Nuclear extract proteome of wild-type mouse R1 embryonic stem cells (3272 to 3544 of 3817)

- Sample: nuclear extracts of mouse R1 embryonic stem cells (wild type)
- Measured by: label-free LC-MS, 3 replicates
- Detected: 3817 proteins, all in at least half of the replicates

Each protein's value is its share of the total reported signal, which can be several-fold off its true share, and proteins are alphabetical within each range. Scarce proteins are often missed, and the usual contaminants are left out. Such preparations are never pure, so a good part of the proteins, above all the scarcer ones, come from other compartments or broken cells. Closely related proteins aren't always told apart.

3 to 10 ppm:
gene name	protein id	name	annotated in
Abl2	Q4JIM5	Tyrosine-protein kinase ABL2	cytoplasm and cytoskeleton
Acadl	P51174	Long-chain specific acyl-CoA dehydrogenase, mitochondrial	mitochondrion
Acbd3	Q8BMP6	Golgi resident protein GCP60	Golgi and mitochondrion
Acp1	Q9D358	Low molecular weight phosphotyrosine protein phosphatase	cytoplasm
Actr10	Q9QZB7	Actin-related protein 10	cytoplasm and cytoskeleton
Actr1b	Q8R5C5	Beta-centractin	cytoplasm and cytoskeleton
Agpat1	O35083	1-acyl-sn-glycerol-3-phosphate acyltransferase alpha	endoplasmic reticulum
Aim2	Q91VJ1	Interferon-inducible protein AIM2	cytoplasm and inflammasome
Aldh7a1	Q9DBF1	Alpha-aminoadipic semialdehyde dehydrogenase	cytoplasm and cytosol
Alg1	Q921Q3	Chitobiosyldiphosphodolichol beta-mannosyltransferase	endoplasmic reticulum
Ammecr1l	Q8JZZ6	AMMECR1-like protein	
Anxa7	Q07076	Annexin A7	
Aplf	Q9D842	Aprataxin and PNK-like factor	nucleus and chromosome
Arf4	P61750	ADP-ribosylation factor 4	Golgi and membrane
Arhgap11a	Q80Y19	Rho GTPase-activating protein 11A	nucleus
Arhgap12	Q8C0D4	Rho GTPase-activating protein 12	
Arnt	P53762	Aryl hydrocarbon receptor nuclear translocator	nucleus
Atp6ap1	Q9R1Q9	V-type proton ATPase subunit S1	endoplasmic reticulum and cytoplasmic vesicle
Atxn7l2	B7ZCC4	Ataxin 7-like 2	
Bcas3	Q8CCN5	BCAS3 microtubule associated cell migration factor	nucleus and cytoplasm
Brd1	G5E8P1	Bromodomain-containing protein 1	nucleus and chromosome
Brip1	Q5SXJ3	Fanconi anemia group J protein homolog	nucleus and cytoplasm
Cad	B2RQC6	Multifunctional protein CAD	cytoplasm and nucleus
Camsap3	Q80VC9	Calmodulin-regulated spectrin-associated protein 3	cytoplasm and cytoskeleton
Cbfa2t2	O70374	Protein CBFA2T2	nucleus
Ccdc167	Q9D162	Coiled-coil domain-containing protein 167	membrane
Ccdc174	Q3U155	Coiled-coil domain-containing protein 174	nucleus
Ccdc51	Q3URS9	Mitochondrial potassium channel	mitochondrion
Cdca7l	Q922M5	Cell division cycle-associated 7-like protein	cytoplasm and nucleus
Cdca8	Q8BHX3	Borealin	nucleus and nucleolus
Cdk5rap1	Q8BTW8	Mitochondrial tRNA methylthiotransferase CDK5RAP1	mitochondrion
Cdk5rap3	Q99LM2	CDK5 regulatory subunit-associated protein 3	endoplasmic reticulum and cytoplasm
Cdkal1	Q91WE6	Threonylcarbamoyladenosine tRNA methylthiotransferase	endoplasmic reticulum
Cdt1	Q8R4E9	DNA replication factor Cdt1	nucleus and chromosome
Cep131	Q62036	Centrosomal protein of 131 kDa	cytoplasm and cytoskeleton
Cetn3	O35648	Centrin-3	cytoplasm and cytoskeleton
Cldn4	O35054	Claudin-4	cell junction and tight junction
Cmc1	Q9CPZ8	COX assembly mitochondrial protein homolog	mitochondrion
Cnot3	Q8K0V4	CCR4-NOT transcription complex subunit 3	nucleus and cytoplasm
Copg1	Q9QZE5	Coatomer subunit gamma-1	cytoplasm and cytosol
Copg2	Q9QXK3	Coatomer subunit gamma-2	cytoplasm and cytosol
Cox11	Q6P8I6	Cytochrome c oxidase assembly protein COX11, mitochondrial	mitochondrion
Crat	P47934	Carnitine O-acetyltransferase	endoplasmic reticulum and peroxisome
Crkl	P47941	Crk-like protein	
Cryzl1	Q921W4	Quinone oxidoreductase-like protein 1	early endosome
Ctsb	P10605	Cathepsin B	lysosome and melanosome
Dbn1	Q9QXS6	Drebrin	cytoplasm and cell projection
Dclk2	Q6PGN3	Serine/threonine-protein kinase DCLK2	cytoplasm and cytoskeleton
Dcp1a	Q91YD3	mRNA-decapping enzyme 1A	cytoplasm and p-body
Dctn5	Q9QZB9	Dynactin subunit 5	cytoplasm and cytoskeleton
Ddi2	A2ADY9	Protein DDI1 homolog 2	cytoplasm and cytosol
Ddx11	Q6AXC6	ATP-dependent DNA helicase DDX11	nucleus and nucleolus
Ddx59	Q9DBN9	Probable ATP-dependent RNA helicase DDX59	cytoplasm and nucleus
Def6	Q8C2K1	Differentially expressed in FDCP 6	cytoplasm and cell membrane
Dgke	Q9R1C6	Diacylglycerol kinase epsilon	membrane and cytoplasm
Dnajc3	Q91YW3	DnaJ homolog subfamily C member 3	endoplasmic reticulum
Dnpep	Q9Z2W0	Aspartyl aminopeptidase	cytoplasm
Dsp	E9Q557	Desmoplakin	cell junction and desmosome
Dtymk	P97930	Thymidylate kinase	
Dxo	O70348	Decapping and exoribonuclease protein	nucleus
E2f4	Q8R0K9	Transcription factor E2F4	nucleus
E2f6	O54917	Transcription factor E2F6	nucleus
Ears2	Q9CXJ1	Nondiscriminating glutamyl-tRNA synthetase EARS2, mitochondrial	mitochondrion
Ecsit	Q9QZH6	Evolutionarily conserved signaling intermediate in Toll pathway, mitochondrial	cytoplasm and nucleus
Eif2ak2	Q03963	Interferon-induced, double-stranded RNA-activated protein kinase	cytoplasm and nucleus
Elovl6	Q920L5	Very long chain fatty acid elongase 6	endoplasmic reticulum
Emc4	Q9CZX9	ER membrane protein complex subunit 4	endoplasmic reticulum
Eme1	Q8BJW7	Structure-specific endonuclease subunit EME1	nucleus and nucleolus
Epb41	P48193	Protein 4.1	nucleus and cytoplasm
Epb41l5	Q8BGS1	Band 4.1-like protein 5	cytoplasm and cell junction
Epcam	Q99JW5	Epithelial cell adhesion molecule	lateral cell membrane and cell junction
Esrra	O08580	Steroid hormone receptor ERR1	nucleus and cytoplasm
Esyt2	Q3TZZ7	Extended synaptotagmin-2	cell membrane and endoplasmic reticulum
Exo1	Q9QZ11	Exonuclease 1	nucleus
Fam3c	Q91VU0	Protein FAM3C	secreted and cytoplasmic vesicle
Fam98a	Q3TJZ6	Protein FAM98A	
Fblim1	Q71FD7	Filamin-binding LIM protein 1	cell junction and focal adhesion
Fbrs	Q8R089	Probable fibrosin-1	
Fbxl18	Q3U4A0	Uncharacterized protein	
Fbxw8	Q8BIA4	F-box/WD repeat-containing protein 8	cytoplasm and perinuclear region
Fkbp1a	P26883	Peptidyl-prolyl cis-trans isomerase FKBP1A	cytoplasm and cytosol
Flot2	Q60634	Flotillin-2	cell membrane and membrane
Foxd3	Q61060	Forkhead box protein D3	nucleus
Foxo1	Q9R1E0	Forkhead box protein O1	cytoplasm and nucleus
Fpgs	P48760	Folylpolyglutamate synthase, mitochondrial	mitochondrion and cytoplasm
Galnt1	O08912	Polypeptide N-acetylgalactosaminyltransferase 1	Golgi and secreted
Gcfc2	Q8BKT3	Intron Large complex component GCFC2	nucleus and nucleoplasm
Gemin2	Q9CQQ4	Gem-associated protein 2	nucleus and gem
Gemin5	Q8BX17	Gem-associated protein 5	nucleus and nucleoplasm
Gen1	Q8BMI4	Flap endonuclease GEN homolog 1	nucleus
Ggh	Q9Z0L8	Gamma-glutamyl hydrolase	secreted and extracellular space
Gid8	Q9D7M1	Glucose-induced degradation protein 8 homolog	cytoplasm and nucleus
Glrx2	Q923X4	Glutaredoxin-2, mitochondrial	mitochondrion and nucleus
Glrx3	Q9CQM9	Glutaredoxin-3	cytoplasm and cytosol
Golga7	Q91W53	Golgin subfamily A member 7	Golgi
Gosr1	O88630	Golgi SNAP receptor complex member 1	Golgi
Gprc5a	Q8BHL4	Retinoic acid-induced protein 3	cell membrane
Gpt2	Q8BGT5	Alanine aminotransferase 2	
Gpx1	P11352	Glutathione peroxidase 1	cytoplasm and mitochondrion
Grcc10	O35127	Protein C10	cytoplasm
Gtpbp8	Q9CY28	GTP-binding protein 8	
Haus1	Q8BHX1	HAUS augmin-like complex subunit 1	cytoplasm and cytoskeleton
Haus2	Q9CQS9	HAUS augmin-like complex subunit 2	cytoplasm and cytoskeleton
Hax1	O35387	HCLS1-associated protein X-1	mitochondrion and endoplasmic reticulum
Hdhd5	Q91WM2	Haloacid dehalogenase-like hydrolase domain-containing 5	
Hint2	Q9D0S9	Adenosine 5'-monophosphoramidase HINT2	mitochondrion
Hmgcs1	Q3UKE7	Hydroxymethylglutaryl-CoA synthase	
Homez	Q80W88	Homeobox and leucine zipper protein Homez	nucleus
Hprt1	P00493	Hypoxanthine-guanine phosphoribosyltransferase	cytoplasm
Hrob	Q32P12	Homologous recombination OB-fold protein	nucleus and chromosome
Hsbp1	Q9CQZ1	Heat shock factor-binding protein 1	nucleus
Hsf2bp	Q9D4G2	Heat shock factor 2-binding protein	cytoplasm and chromosome
Hspbp1	Q99P31	Hsp70-binding protein 1	
Hsph1	Q61699	Heat shock protein 105 kDa	cytoplasm and nucleus
Idh1	O88844	Isocitrate dehydrogenase [NADP] cytoplasmic	cytoplasm and cytosol
Igf2bp2	Q5SF07	Insulin-like growth factor 2 mRNA-binding protein 2	nucleus and cytoplasm
Impact	O55091	Protein IMPACT	cytoplasm
Itgb3bp	Q9CQ82	Centromere protein R	nucleus and chromosome
Katnb1	Q8BG40	Katanin p80 WD40 repeat-containing subunit B1	cytoplasm and cytoskeleton
Kbtbd11	Q8BNW9	Kelch repeat and BTB domain-containing protein 11	
Kdsr	Q6GV12	3-ketodihydrosphingosine reductase	endoplasmic reticulum
Knl1	Q66JQ7	Outer kinetochore KNL1 complex subunit KNL1	nucleus and chromosome
Krit1	Q6S5J6	Krev interaction trapped protein 1	cytoplasm and cytoskeleton
LOC72520	Q05CR0	LOC72520 protein	
Lrch1	P62046	Leucine-rich repeat and calponin homology domain-containing protein 1	cytoplasm
Lrrc34	Q9DAM1	Leucine-rich repeat-containing protein 34	nucleus and nucleolus
Ltn1	Q6A009	E3 ubiquitin-protein ligase listerin	cytoplasm and cytosol
Magt1	Q9CQY5	Dolichyl-diphosphooligosaccharide--protein glycosyltransferase subunit MAGT1	cell membrane and endoplasmic reticulum
Man2b1	O09159	Lysosomal alpha-mannosidase	lysosome
Mcfd2	Q8K5B2	Multiple coagulation factor deficiency protein 2 homolog	endoplasmic reticulum and Golgi
Mdh1	P14152	Malate dehydrogenase, cytoplasmic	cytoplasm and cytosol
Med7	Q9CZB6	Mediator of RNA polymerase II transcription subunit 7	nucleus
Mepce	Q8K3A9	7SK snRNA methylphosphate capping enzyme	nucleus
Mff	Q6PCP5	Mitochondrial fission factor	mitochondrion and peroxisome
Mis12	Q9CY25	Protein MIS12 homolog	chromosome and centromere
Mmut	P16332	Methylmalonyl-CoA mutase, mitochondrial	mitochondrion and cytoplasm
Mrpl52	Q9D0Y8	Large ribosomal subunit protein mL52	mitochondrion
Mrpl57	Q9CQF8	Large ribosomal subunit protein mL63	mitochondrion
Msl1	Q6PDM1	Male-specific lethal 1 homolog	nucleus and nucleoplasm
Mtres1	Q9CQF4	Mitochondrial transcription rescue factor 1	mitochondrion
Mtss1	Q8R1S4	Protein MTSS 1	cytoplasm and cytoskeleton
Mycbp	Q9EQS3	c-Myc-binding protein	cytoplasm and nucleus
Mydgf	Q9CPT4	Myeloid-derived growth factor	secreted and endoplasmic reticulum
Myo10	F8VQB6	Unconventional myosin-X	cytoplasm and cytosol
Mzt2	Q9CQ25	Mitotic-spindle organizing protein 2	cytoplasm and cytoskeleton
Naa35	Q6PHQ8	N-alpha-acetyltransferase 35, NatC auxiliary subunit	cytoplasm
Nap1l4	Q78ZA7	Nucleosome assembly protein 1-like 4	nucleus and cytoplasm
Nck1	Q99M51	SH2/SH3 adapter protein Nck1	cytoplasm and endoplasmic reticulum
Ndufaf3	Q9JKL4	NADH dehydrogenase [ubiquinone] 1 alpha subcomplex assembly factor 3	nucleus and mitochondrion
Ndufb6	Q3UIU2	NADH dehydrogenase [ubiquinone] 1 beta subcomplex subunit 6	mitochondrion
Ndufb7	Q9CR61	NADH dehydrogenase [ubiquinone] 1 beta subcomplex subunit 7	mitochondrion
Ndufs7	Q9DC70	NADH dehydrogenase [ubiquinone] iron-sulfur protein 7, mitochondrial	mitochondrion
Ndufv3	Q3U422	NADH:ubiquinone oxidoreductase core subunit V3	
Necap2	Q9D1J1	Adaptin ear-binding coat-associated protein 2	cytoplasmic vesicle and clathrin-coated vesicle membrane
Nfatc3	P97305	Nuclear factor of activated T-cells, cytoplasmic 3	cytoplasm and nucleus
Nid2	O88322	Nidogen-2	secreted and extracellular space
Nme7	Q9QXL8	Nucleoside diphosphate kinase homolog 7	cytoplasm and cytoskeleton
Nmnat1	Q9EPA7	Nicotinamide/nicotinic acid mononucleotide adenylyltransferase 1	nucleus and cytoplasm
Nmt2	O70311	Glycylpeptide N-tetradecanoyltransferase 2	cytoplasm and membrane
Npepps	Q11011	Puromycin-sensitive aminopeptidase	cytoplasm and cytosol
Ntpcr	Q9CQA9	Cancer-related nucleoside-triphosphatase homolog	
Nufip1	Q9QXX8	FMR1-interacting protein NUFIP1	nucleus
Nup62cl	A2AG10	Nucleoporin 62 C-terminal like	
Odr4	Q4PJX1	Protein odr-4 homolog	membrane
Ostf1	Q62422	Osteoclast-stimulating factor 1	cytoplasm
Otud4	B2RRE7	OTU domain-containing protein 4	cytoplasm and nucleus
Papola	Q61183	Poly(A) polymerase alpha	nucleus
Parl	Q5XJY4	Presenilin-associated rhomboid-like protein, mitochondrial	mitochondrion and nucleus
Pdpk1	Q9Z2A0	3-phosphoinositide-dependent protein kinase 1	cytoplasm and nucleus
Pef1	Q8BFY6	Peflin	cytoplasm and endoplasmic reticulum
Pex14	Q9R0A0	Peroxisomal membrane protein PEX14	peroxisome
Pgls	Q9CQ60	6-phosphogluconolactonase	cytoplasm
Phlda3	Q9WV95	Pleckstrin homology-like domain family A member 3	cytoplasm and membrane
Pih1d1	Q9CQJ2	PIH1 domain-containing protein 1	nucleus
Pik3c3	Q6PF93	Phosphatidylinositol 3-kinase catalytic subunit type 3	midbody and late endosome
Pkp4	Q68FH0	Plakophilin-4	cell junction and desmosome
Plod2	Q9R0B9	Procollagen-lysine,2-oxoglutarate 5-dioxygenase 2	rough endoplasmic reticulum membrane
Pnp	P23492	Purine nucleoside phosphorylase	cytoplasm
Pnpla6	Q3TRM4	Patatin-like phospholipase domain-containing protein 6	endoplasmic reticulum
Polg	P54099	DNA polymerase subunit gamma-1	mitochondrion
Polr3a	B2RXC6	DNA-directed RNA polymerase	
Pop5	Q9DB28	Ribonuclease P/MRP protein subunit POP5	nucleus and nucleolus
Ppm1g	Q61074	Protein phosphatase 1G	nucleus and membrane
Pprc1	Q6NZN1	Peroxisome proliferator-activated receptor gamma coactivator-related protein 1	nucleus
Prkaa1	Q5EG47	5'-AMP-activated protein kinase catalytic subunit alpha-1	cytoplasm and nucleus
Prkab1	Q9R078	5'-AMP-activated protein kinase subunit beta-1	
Prkaca	P05132	cAMP-dependent protein kinase catalytic subunit alpha	cytoplasm and cell membrane
Prkci	Q62074	Protein kinase C iota type	cytoplasm and membrane
Prmt5	Q8CIG8	Protein arginine N-methyltransferase 5	cytoplasm and nucleus
Prmt6	Q6NZB1	Protein arginine N-methyltransferase 6	nucleus
Psmb2	Q9R1P3	Proteasome subunit beta type-2	cytoplasm and nucleus
Ptcd1	Q8C2E4	Pentatricopeptide repeat-containing protein 1, mitochondrial	mitochondrion
Ptpmt1	Q66GT5	Phosphatidylglycerophosphatase and protein-tyrosine phosphatase 1	mitochondrion
Pttg1	Q9CQJ7	Securin	cytoplasm and nucleus
Rap1a	P62835	Ras-related protein Rap-1A	cell membrane and cell junction
Rap2b	P61226	Ras-related protein Rap-2b	recycling endosome membrane
Rasa4	Q6PFQ7	Ras GTPase-activating protein 4	cytoplasm and cytosol
Rcc1l	Q9CYF5	RCC1-like G exchanging factor-like protein	mitochondrion
Rcn1	Q05186	Reticulocalbin-1	endoplasmic reticulum
Rfx5	Q9JL61	DNA-binding protein Rfx5	nucleus
Rnf114	Q9ET26	E3 ubiquitin-protein ligase RNF114	cytoplasm and nucleus
Rnh1	Q91VI7	Ribonuclease inhibitor	cytoplasm and nucleus
Rock1	P70335	Rho-associated protein kinase 1	cytoplasm and cytoskeleton
Rock2	P70336	Rho-associated protein kinase 2	cytoplasm and cell membrane
Sac3d1	A6H687	SAC3 domain-containing protein 1	cytoplasm and cytoskeleton
Sae1	Q9R1T2	SUMO-activating enzyme subunit 1	nucleus
Sars2	Q9JJL8	Serine--tRNA ligase, mitochondrial	mitochondrion
Sbf1	Q6ZPE2	Myotubularin-related protein 5	cytoplasm and perinuclear region
Sec24d	Q6NXL1	SEC24 homolog D, COPII coat complex component	
Sec31a	Q3UPL0	Protein transport protein Sec31A	cytoplasm and cytoplasmic vesicle
Sfxn3	Q91V61	Sideroflexin-3	mitochondrion
Sh3bp4	Q921I6	SH3 domain-binding protein 4	membrane and clathrin-coated pit
Sh3gl2	Q62420	Endophilin-A1	cytoplasm and membrane
Shroom2	A2ALU4	Protein Shroom2	apical cell membrane and cell junction
Skp2	Q9Z0Z3	S-phase kinase-associated protein 2	cytoplasm and nucleus
Slc15a1	Q9JIP7	Solute carrier family 15 member 1	apical cell membrane
Slc38a4	Q8R1S9	Sodium-coupled neutral amino acid transporter 4	cell membrane and cell projection
Slc9a1	Q61165	Sodium/hydrogen exchanger 1	cell membrane and basolateral cell membrane
Slitrk6/Slitrk5	Q8C110	SLIT and NTRK-like protein 6	cell membrane
Smim8	Q9CQQ0	Small integral membrane protein 8	membrane
Snapc1	Q8K0S9	snRNA-activating protein complex subunit 1	nucleus
Snx12	O70493	Sorting nexin-12	membrane
Snx27	Q3UHD6	Sorting nexin-27	early endosome membrane and cytoplasm
Sorl1	O88307	Sortilin-related receptor	Golgi and endosome membrane
Spint1	Q9R097	Kunitz-type protease inhibitor 1	secreted and cytoplasm
Spr	Q64105	Sepiapterin reductase	cytoplasm
Srebf2	Q3U1N2	Sterol regulatory element-binding protein 2	endoplasmic reticulum and Golgi
Stn1	Q8K2X3	CST complex subunit STN1	nucleus and chromosome
Stx5	Q8K1E0	Syntaxin-5	endoplasmic reticulum and Golgi
Stxbp1	O08599	Syntaxin-binding protein 1	cytoplasm and cytosol
Suclg2	Q9Z2I8	Succinate--CoA ligase [GDP-forming] subunit beta, mitochondrial	mitochondrion
Taco1	Q8K0Z7	Translational activator of cytochrome c oxidase 1	mitochondrion
Tada1	Q99LM9	Transcriptional adapter 1	nucleus
Taf1d	Q9D4V4	TATA box-binding protein-associated factor RNA polymerase I subunit D	nucleus
Tatdn2	Q3U179	Uncharacterized protein	
Them6	Q80ZW2	Protein THEM6	secreted
Timm17b	Q9Z0V7	Mitochondrial import inner membrane translocase subunit Tim17-B	mitochondrion
Timm29	Q8BGX2	Mitochondrial import inner membrane translocase subunit Tim29	mitochondrion
Tmco1	Q921L3	Calcium load-activated calcium channel	endoplasmic reticulum and Golgi
Tmed1	Q3V009	Transmembrane emp24 domain-containing protein 1	cell membrane and endoplasmic reticulum
Tmem120a	Q8C1E7	Transmembrane protein 120A	cell membrane and nucleus
Tnrc18	Q80WC3	Trinucleotide repeat-containing gene 18 protein	
Tom1	O88746	Target of Myb1 membrane trafficking protein	cytoplasm and endosome membrane
Topors	Q80Z37	E3 ubiquitin-protein ligase Topors	nucleus and pml body
Trip6	Q9Z1Y4	Thyroid receptor-interacting protein 6	cytoplasm and cytoskeleton
Tst	P52196	Thiosulfate sulfurtransferase	mitochondrion
Ttf1	Q62187	Transcription termination factor 1	nucleus and nucleolus
Tulp3	O88413	Tubby-related protein 3	nucleus and cell membrane
Twnk	Q8CIW5	Twinkle mtDNA helicase	mitochondrion
Txndc15	Q6P6J9	Thioredoxin domain-containing protein 15	cell projection and cilium membrane
Ube2c	Q9D1C1	Ubiquitin-conjugating enzyme E2 C	
Ube2g2	P60605	Ubiquitin-conjugating enzyme E2 G2	endoplasmic reticulum and lipid droplet
Ube2j2	Q6P073	Ubiquitin-conjugating enzyme E2 J2	endoplasmic reticulum
Ube2k	P61087	Ubiquitin-conjugating enzyme E2 K	cytoplasm
Ublcp1	Q8BGR9	Ubiquitin-like domain-containing CTD phosphatase 1	nucleus
Ufm1	P61961	Ubiquitin-fold modifier 1	nucleus and cytoplasm
Unc45a	Q99KD5	Protein unc-45 homolog A	cytoplasm and perinuclear region
Uri1	Q3TLD5	Unconventional prefoldin RPB5 interactor	nucleus and cytoplasm
Usp14	Q9JMA1	Ubiquitin carboxyl-terminal hydrolase 14	cytoplasm and cell membrane
Usp45	Q8K387	Ubiquitin carboxyl-terminal hydrolase 45	photoreceptor inner segment and cytoplasm
Utp14b	Q6EJB6	U3 small nucleolar RNA-associated protein 14 homolog B	nucleus and nucleolus
Vbp1	P61759	Prefoldin subunit 3	cytoplasm and nucleus
Vps50	Q8CI71	Syndetin	recycling endosome and membrane
Vps51	Q3UVL4	Vacuolar protein sorting-associated protein 51 homolog	Golgi and recycling endosome
Vps53	Q8CCB4	Vacuolar protein sorting-associated protein 53 homolog	Golgi and endosome membrane
Vwa5a	Q99KC8	von Willebrand factor A domain-containing protein 5A	
Zbtb22	Q9Z0G7	Zinc finger and BTB domain-containing protein 22	nucleus
Zbtb34	A2ATY4	Zinc finger and BTB domain containing 34	
Zfp346	E9Q7N8	Zinc finger protein 346	
Zfp57	Q8C6P8	Zinc finger protein 57	nucleus
Znf414	Q9DCK4	Zinc finger protein 414	nucleus
Zrsr2	Q62377	U2 small nuclear ribonucleoprotein auxiliary factor 35 kDa subunit-related protein 2	nucleus
Zw10	O54692	Centromere/kinetochore protein zw10 homolog	cytoplasm and endoplasmic reticulum